## Akr1c20, Akr1c20 protein, Mus musculus [Q8VC77]

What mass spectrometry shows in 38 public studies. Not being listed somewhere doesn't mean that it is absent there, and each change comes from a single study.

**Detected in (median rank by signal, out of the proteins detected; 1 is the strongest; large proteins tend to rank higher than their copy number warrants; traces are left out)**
• liver: rank 2100 of 5300 (37 studies, middle half 1700 to 2600)
• hepatocytes: rank 4400 of 7700 (2 studies, 3600 to 5300)
• brain: rank 5400 of 11000 (1 study)

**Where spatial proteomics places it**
• cytoplasm: liver

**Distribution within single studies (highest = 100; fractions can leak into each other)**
• liver 100, brain 16, kidney 11
• skeletal muscle 100, liver 13

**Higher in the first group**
• high-fat diet vs low-fat diet — liver of mice — 1.6x (n=5)

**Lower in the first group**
• hepatocyte Tsc1 knockout with RagA GTP vs wild type — livers of adult female mice after 24 h fasting — 1.6x (n=4)

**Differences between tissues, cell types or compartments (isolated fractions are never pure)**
• kidney vs brain — Mus musculus — 1.4x lower (n=2)
• kidney vs liver, ZT7 — Mus musculus nuclear extract — quantified only in Liver ZT7 (n=3)
• kidney vs liver, ZT10 — Mus musculus nuclear extract — quantified only in Liver ZT10 (n=3)
• liver vs brain — Mus musculus — 6.3x higher (n=2)